Title: LOC100499711, Ferredoxin in Glycine max

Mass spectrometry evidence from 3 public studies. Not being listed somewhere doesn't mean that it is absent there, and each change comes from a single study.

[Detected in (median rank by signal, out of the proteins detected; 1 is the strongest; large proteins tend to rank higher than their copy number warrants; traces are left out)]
  seed — #1200 of 3500 (1 study)
  tofu — #780 of 1300 (1 study)
  alternative protein food — #2100 of 4300 (1 study)